Title: Plasmodium falciparum PF3D7_0303400, Palmitoyltransferase

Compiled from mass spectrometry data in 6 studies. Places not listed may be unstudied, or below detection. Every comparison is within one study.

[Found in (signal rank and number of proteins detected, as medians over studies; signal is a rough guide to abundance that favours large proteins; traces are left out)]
• cultured cells  rank 1300 of 4100 (1 study)
• gametocytes  rank 1500 of 4300 (1 study)
• stage V gametocytes  rank 1200 of 2300 (1 study)
• cultured cells (Plasmodium falciparum with Homo sapiens)  rank 1300 of 2500 (1 study)
• asexual blood stage (Plasmodium falciparum with Homo sapiens)  rank 3900 of 5900 (1 study)

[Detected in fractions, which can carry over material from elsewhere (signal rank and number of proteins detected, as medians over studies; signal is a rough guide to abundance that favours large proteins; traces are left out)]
• gametocytes, 25-35% sucrose fraction  rank 290 of 1600 (1 study)

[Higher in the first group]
• GID2 knockout vs wild type, in Plasmodium falciparum parasites in cultured human red blood cells, whole cell lysate: 1.6× (n=5)

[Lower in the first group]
• GD1 knockout vs wild type, day 5, in Plasmodium falciparum gametocytes in cultured human red blood cells: 1.6× (n=5)

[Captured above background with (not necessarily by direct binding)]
• PhIL1-BirA-GFP with biotin vs wild-type 3D7 with biotin, in streptavidin pull-downs from Plasmodium falciparum PfPhIL1-BirA-GFP blood-stage parasites vs streptavidin pull-downs from Plasmodium falciparum 3D7 blood-stage parasites: 3.5× (n=2)